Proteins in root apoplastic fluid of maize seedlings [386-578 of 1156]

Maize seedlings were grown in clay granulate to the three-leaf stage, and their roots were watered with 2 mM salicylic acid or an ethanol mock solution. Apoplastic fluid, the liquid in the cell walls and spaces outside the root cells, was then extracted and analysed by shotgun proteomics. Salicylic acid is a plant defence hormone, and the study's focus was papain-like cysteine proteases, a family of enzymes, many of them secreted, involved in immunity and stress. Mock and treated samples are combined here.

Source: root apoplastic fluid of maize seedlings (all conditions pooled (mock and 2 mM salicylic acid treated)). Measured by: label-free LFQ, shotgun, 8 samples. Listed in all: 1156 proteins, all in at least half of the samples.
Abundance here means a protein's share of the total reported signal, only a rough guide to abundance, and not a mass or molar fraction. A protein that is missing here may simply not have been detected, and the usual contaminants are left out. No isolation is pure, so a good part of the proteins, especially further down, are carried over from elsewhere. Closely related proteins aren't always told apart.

  TCTP – Translationally-controlled tumor protein homolog [Q8H6A5] [0.048%]
  LOC100282706 – Proteasome subunit alpha type [B6TAJ3] [0.048%]
  B4FSW2 – Actin-depolymerizing factor 10 [0.048%]
  LOC100285843 – 6-phosphogluconolactonase [B6UAK0] [0.048%]
  LOC100285053 – Phenazine biosynthesis PhzC/PhzF protein [B6U0C2] [0.048%]
  B4G066 – Methylmalonate-semialdehyde dehydrogenase [acylating] mitochondrial [0.047%]
  A0A1D6LJL1 – Proteasome subunit beta type [0.047%]
  B4F871 – Protein DJ-1 homolog D [0.047%]
  RPS13 – Small ribosomal subunit protein uS15 [Q05761] [0.047%]
  A0A1D6LY77 – 60S ribosomal protein L23a-1 [0.047%]
  Q41741 – Eukaryotic initiation factor 4A [0.047%]
  A0A1D6KE29 – Heat shock protein 70 [0.047%]
  LOC100193998 – Beta-glucosidase 47 [K7U546] [0.047%]
  LOC100383587 – Tryptophan aminotransferase-related protein 4 [C4J5E1] [0.047%]
  K7V4K2 – Putative serine peptidase S28 family protein [0.046%]
  A0A1D6GK62 – Proteasome subunit beta type [0.046%]
  LOC100280914 – Flavoprotein wrbA [B6SPB2] [0.046%]
  B4FCX9 – Alpha-L-fucosidase 1 [0.046%]
  LOC100273952 – Xylem bark cysteine peptidase 3 [B4FYA3] [0.046%]
  LOC100194360 – S-adenosylmethionine synthase [B4FIE9] [0.045%]
  LOC100285894 – Peroxidase [C0P4S1] [0.045%]
  ZEAMMB73_Zm00001d019221 – Nitrile-specifier protein 1 [A0A1D6HW85] [0.045%]
  A0A1D6IB46 – 60S ribosomal protein L14-1 [0.045%]
  ZEAMMB73_Zm00001d020669 – Formate tetrahyrofolate ligase [A0A1D6I5L0] [0.045%]
  B4F9G8 – Pyruvate kinase [0.044%]
  A0A1D6NY68 – Ubiquitin receptor RAD23c [0.044%]
  B6T969 – Proteasome subunit alpha type [0.044%]
  Q9FQA3 – Glutathione transferase GST 23 [0.044%]
  A0A1D6M4F9 – Beta-hexosaminidase [0.044%]
  LOC100856957 – Glutathione S-transferase GSTU6 [A0A1D6NEY9] [0.044%]
  B4G195 – Glutamate-oxaloacetate transaminase5 [0.044%]
  A0A1D6LZY1 – Heat shock protein 4 [0.043%]
  LOC100283974 – 40S ribosomal protein S2 [B6TNR8] [0.043%]
  ZEAMMB73_Zm00001d021699 – Cysteine-rich receptor-like protein kinase 10 [A0A1D6IE46] [0.043%]
  NIR – Ferredoxin--nitrite reductase, chloroplastic [P17847] [0.043%]
  ZEAMMB73_Zm00001d005828 – Thiol protease aleurain [A0A1D6ER43] [0.043%]
  ZEAMMB73_Zm00001d032947 – Chitinase 1 [A0A1D6KV12] [0.043%]
  LOC100281886 – Cysteine proteinases superfamily protein [B4FS65] [0.042%]
  LOC100273029 – Alpha-amylase [A0A1D6I3N3] [0.042%]
  ZEAMMB73_Zm00001d031635 – Peroxidase [A0A1D6KK78] [0.042%]
  GDH1 – Glutamate dehydrogenase [Q43260] [0.041%]
  ZEAMMB73_Zm00001d044106 – Glycosyltransferase [A0A1D6NHS9] [0.041%]
  LOC100279567 – Flavoprotein wrbA [B6T4R2] [0.041%]
  A0A1D6DW00 – Alpha-N-acetylglucosaminidase [0.041%]
  B6SJC8 – 60S ribosomal protein L18 [0.041%]
  K7TT73 – 40S ribosomal protein S3-1 [0.041%]
  LOC100217217 – 2-Cys peroxiredoxin BAS1 chloroplastic [B4FM07] [0.041%]
  LOC103633554 – Pectinesterase [A0A1D6IN03] [0.04%]
  CHI – Chalcone--flavanone isomerase [Q08704] [0.04%]
  ZEAMMB73_Zm00001d027533 – LysM domain-containing GPI-anchored protein 2 [A0A1D6JMW2] [0.04%]
  A0A1D6Q8I9 – Pyrophosphate--fructose 6-phosphate 1-phosphotransferase subunit alpha [0.04%]
  B6SZY7 – Glutathione S-transferase IV [0.04%]
  LOC100272913 – Fructose-bisphosphate aldolase [B4FWP0] [0.04%]
  B4FID4 – Aldo-keto reductase family 4 member C9 [0.04%]
  LOC100193000 – Triose phosphate isomerase2 [A0A1D6ETY2] [0.04%]
  LOC100276695 – Osmotin-like protein OSM34 [A0A1D6N932] [0.04%]
  A0A1D6NFJ6 – Glutamate synthase 1 [0.039%]
  A0A1D6HNF7 – Aspartate aminotransferase chloroplastic [0.039%]
  B4FNZ5 – 5-methylthioadenosine/S-adenosylhomocysteine nucleosidase 2 [0.039%]
  B6SGJ5 – Ectonucleotide pyrophosphatase/phosphodiesterase 1 [0.039%]
  LOC100192865 – Proteasome subunit beta [B4FCX3] [0.038%]
  A0A1D6JMZ6 – Glutathione transferase31 [0.038%]
  LOC100281303 – Glycosyltransferase [K7URK6] [0.038%]
  LOC100272352 – 3-oxo-Delta(45)-steroid 5-beta-reductase [A0A1D6K641] [0.038%]
  B4FRG1 – 14-3-3-like protein [0.038%]
  LOC100283154 – Sarcosine oxidase [A0A1D6MPA5] [0.038%]
  B4FA27 – Alpha-galactosidase [0.037%]
  ZEAMMB73_Zm00001d040297 – Rapid alkalinization factor 1 [B6U664] [0.037%]
  LOC103650978 – Acidic endochitinase [A0A1D6N6M0] [0.037%]
  ZEAMMB73_Zm00001d011349 – 3-N-debenzoyl-2-deoxytaxol N-benzoyltransferase [B6TQC0] [0.037%]
  IVR1 – Beta-fructofuranosidase 1 [P49175] [0.037%]
  C3UZ63 – HSP protein [0.037%]
  A0A1D6L550 – 60S ribosomal protein L13a-1 [0.037%]
  LOC100191469 – Acyl-coenzyme A oxidase [B4F8X3] [0.037%]
  B4FL64 – Ribosomal protein L19 [0.037%]
  A0A1D6E9U0 – 26S proteasome non-ATPase regulatory subunit 11-like protein [0.037%]
  GAPC1 – Glyceraldehyde-3-phosphate dehydrogenase 1, cytosolic [P08735] [0.036%]
  CCP1 – Cysteine proteinase 1 [Q10716] [0.036%]
  P93804 – Phosphoglucomutase, cytoplasmic 1 [0.036%]
  LOC100273204 – Putative sarcosine oxidase [B4FTJ7] [0.036%]
  A0A1D6LT87 – Ras-related protein RABA1d [0.036%]
  B4F8B4 – Aldolase-type TIM barrel family protein [0.035%]
  A0A1D6MUF2 – Heat shock 70 kDa protein 6 chloroplastic [0.035%]
  ZEAMMB73_Zm00001d051695 – Aspartyl protease AED1 [K7UIZ0] [0.035%]
  K7VSH0 – Methylesterase 3 [0.035%]
  gCC – Cysteine proteinase inhibitor [P93627] [0.035%]
  K7VGZ6 – 40S ribosomal protein SA [0.035%]
  B6SHW0 – 60S ribosomal protein L6 [0.035%]
  K7TY03 – Alanine--tRNA ligase [0.035%]
  C0PD71 – Ras-related protein RABG3f [0.035%]
  A0A1D6FH31 – DUF4378 domain protein [0.034%]
  B4FBI6 – Fumarylacetoacetase [0.034%]
  LOC100282130 – Hydrolase, carbon-nitrogen family [B6TKZ3] [0.034%]
  RP-P0 – Large ribosomal subunit protein uL10 [O24573] [0.034%]
  B6TCK3 – NADH-cytochrome b5 reductase [0.034%]
  LOC100274448 – Alpha/beta-Hydrolases superfamily protein [B4F9I1] [0.034%]
  B4FNT1 – Elongation factor 1-beta [0.034%]
  A0A1D6IH62 – Insulin-degrading enzyme-like 1 peroxisomal [0.034%]
  B6SP44 – Glutamate carboxypeptidase 2 [0.034%]
  LOC100283015 – Methylthioribose kinase [A0A1D6JHK7] [0.034%]
  A0A1D6L5P9 – Peroxidase [0.033%]
  A0A1D6L245 – Putative phosphoribosylformylglycinamidine synthase chloroplastic/mitochondrial [0.033%]
  A0A1D6ES24 – Fasciclin-like arabinogalactan protein 7 [0.033%]
  LOC100283627 – DREPP2 protein [B6TK17] [0.033%]
  A0A1D6NYF1 – Restorer of fertility2 [0.033%]
  A0A1D6ICM3 – Glucan endo-1,3-beta-glucosidase 3 [0.033%]
  LOC100216714 – Glycosyl hydrolase family 81 protein [A0A1D6I3K9] [0.033%]
  B6TH57 – Succinate--CoA ligase [0.032%]
  LOC100284287 – O-methyltransferase ZRP4 [B6TS22] [0.032%]
  LOC100273401 – Germin-like protein subfamily T member 1 [A0A1D6L886] [0.032%]
  LOC100193663 – Malate dehydrogenase [B4FFV3] [0.032%]
  B4FGL9 – 60S ribosomal protein L11-1 [0.031%]
  B4F912 – Serine carboxypeptidase-like 19 [0.031%]
  LOC100191217 – Peroxidase [A0A1D6LWY7] [0.031%]
  A0A1D6MLX0 – Spermidine hydroxycinnamoyl transferase [0.031%]
  B6TX01 – Glycoside hydrolase, family 28 [0.031%]
  LOC100273624 – Tropinone reductase-like protein [B4FFM6] [0.031%]
  A0A1D6KMZ7 – 26S proteasome non-ATPase regulatory subunit 3 homolog A [0.031%]
  A0A1D6GZ86 – 3-isopropylmalate dehydratase large subunit [0.031%]
  PURA – Adenylosuccinate synthetase, chloroplastic [O24578] [0.03%]
  PCNA – Proliferating cell nuclear antigen [Q43266] [0.03%]
  ZEAMMB73_Zm00001d046184 – Peroxidase [K7VH58] [0.03%]
  A0A1D6Q2Q6 – 26S protease regulatory subunit 6B [0.03%]
  ZEAMMB73_Zm00001d018936 – Putative ribose-5-phosphate isomerase 3 chloroplastic [A0A1D6HTG4] [0.03%]
  ZEAMMB73_Zm00001d034863 – Retrovirus-related Pol polyprotein from transposon TNT 1-94 [A0A1D6LC14] [0.03%]
  B6SJ13 – 40S ribosomal protein S15a [0.03%]
  B4FRZ2 – Pyridoxal 5-phosphate synthase-like subunit PDX1.2 [0.03%]
  LOC100283864 – Gibberellin receptor GID1L2 [A0A1D6LVE5] [0.03%]
  LOC100191966 – Soluble epoxide hydrolase [C0PGW3] [0.03%]
  B6UG10 – 40S ribosomal protein S3a [0.03%]
  C0HI51 – Zn-dependent exopeptidase superfamily protein [0.03%]
  LOC100286077 – Purple acid phosphatase [A0A1D6HR96] [0.03%]
  B4FAG0 – dTDP-glucose dehydratase homolog csu219 [0.029%]
  LOC100191200 – Leucine-rich repeat extensin-like protein 6 [B4F7Z3] [0.029%]
  B4G137 – Ankyrin repeat domain-containing protein 2A [0.029%]
  LOC100192072 – Fasciclin-like arabinogalactan protein 6 [B4FB81] [0.029%]
  B4F848 – 20 kDa chaperonin chloroplastic [0.029%]
  B4G1B0 – Remorin [0.029%]
  LOC100275812 – Basic endochitinase B [A0A1D6K7T5] [0.029%]
  B4FAL8 – Selenium-binding protein 3 [0.029%]
  LOC100274120 – Purple acid phosphatase [B4F9L6] [0.029%]
  FPS – Farnesyl pyrophosphate synthase [P49353] [0.029%]
  LOC732754 – Cysteine proteinase inhibitor [B6UGN8] [0.029%]
  LOC100284387 – Endochitinase PR4 [B6TT00] [0.029%]
  LOC103625729 – DPP6 N-terminal domain-like protein [A0A1D6GDM6] [0.029%]
  ZEAMMB73_Zm00001d010689 – Glycosyltransferase [K7V4T1] [0.028%]
  LOC100273230 – Dirigent protein [A0A1D6HR40] [0.028%]
  ZBP14 – 14 kDa zinc-binding protein [P42856] [0.028%]
  LOC100276755 – Stress-response A/B barrel domain-containing protein UP3 [C0HHH9] [0.028%]
  ZEAMMB73_Zm00001d029744 – Flavone synthase typeI1 [B4FZ24] [0.028%]
  Q9ZQX9 – 40S ribosomal protein S27 [0.028%]
  C0PHP8 – Agmatine deiminase [0.028%]
  B4G0F3 – Probable bifunctional methylthioribulose-1-phosphate dehydratase/enolase-phosphatase E1 [0.028%]
  A0A1D6GEK0 – 40S ribosomal protein S23-2 [0.027%]
  ADH2 – Alcohol dehydrogenase 2 [P04707] [0.027%]
  LOC100284183 – Glycosyltransferase [C4JBU1] [0.027%]
  ZEAMMB73_Zm00001d022228 – Ribonuclease 1 [A0A1D6IKH3] [0.027%]
  A0A1D6KKC7 – Purple acid phosphatase [0.027%]
  LOC100193743 – Malate dehydrogenase [B4FG53] [0.027%]
  ZEAMMB73_Zm00001d033279 – Leucine-rich repeat extensin-like protein 6 [A0A1D6KXF5] [0.027%]
  B6SNA6 – Subtilisin-chymotrypsin inhibitor CI-1B [0.027%]
  B4F8S9 – FAS1 domain-containing protein [0.027%]
  B6TXF8 – Serine carboxypeptidase 1 [0.026%]
  LOC541991 – Glutathione transferase6 [B8A3K0] [0.026%]
  A0A1D6JGZ6 – 26S proteasome non-ATPase regulatory subunit 7 homolog A [0.026%]
  A0A1D6IKW1 – Peroxidase [0.026%]
  A0A1D6QGI0 – Peroxidase [0.026%]
  LOC100273498 – Omega-hydroxypalmitate O-feruloyl transferase [A0A1D6N6F5] [0.026%]
  LOC100273202 – Carboxypeptidase [B4FWQ4] [0.026%]
  B4FMV6 – Soluble inorganic pyrophosphatase 1 [0.026%]
  A0A1D6MD15 – Aspartic proteinase A1 [0.026%]
  ZEAMMB73_Zm00001d018145 – Presequence protease 2 chloroplastic/mitochondrial [A0A1D6HL34] [0.026%]
  B6THR9 – 3-isopropylmalate dehydrogenase [0.026%]
  ZEAMMB73_Zm00001d008739 – 2-hydroxyacyl-CoA lyase [A0A1D6FF26] [0.026%]
  LOC103643291 – 14-3-3-like protein [B6SRI4] [0.025%]
  A0A1D6HBU2 – Glycerophosphodiester phosphodiesterase GDPDL3 [0.025%]
  CPN60I – Chaperonin CPN60-1, mitochondrial [P29185] [0.025%]
  LOC100279940 – Eukaryotic aspartyl protease family protein [B8A0S8] [0.025%]
  C0P6A0 – Uncharacterized conserved protein (UCP030210) [0.025%]
  LOC100191165 – 2-dehydro-3-deoxyphosphooctonate aldolase [B4F7V1] [0.025%]
  LOC542251 – Dehydrin3 [C4J477] [0.025%]
  LOC103629163 – Putative acetylornithine/succinylornithine aminotransferase family protein [A0A1D6LGE4] [0.025%]
  LOC103650331 – Beta-glucosidase 17 [A0A1D6MUP9] [0.025%]
  B6T1H5 – 60S ribosomal protein L12 [0.025%]
  LOC100382295 – UTP--glucose-1-phosphate uridylyltransferase [C0P429] [0.024%]
  LOC100283161 – Germin-like protein subfamily 3 member 2 [A0A1D6H9X6] [0.024%]
  LOC100278440 – Thioredoxin superfamily protein [B4FKW0] [0.024%]
  A0A1D6QIC4 – Outer envelope protein 64 chloroplastic [0.024%]
  B6TJH7 – Pyridoxal kinase [0.024%]
  IDI2 – Methylthioribose-1-phosphate isomerase [B6TZD1] [0.024%]
  LOC100284486 – Glucan endo-1,3-beta-glucosidase 7 [A0A1D6GIR2] [0.024%]
  C0PHH5 – Dihydrolipoyl dehydrogenase [0.024%]
  LOC103651417 – Protein trichome birefringence-like 39 [A0A1D6NHF8] [0.024%]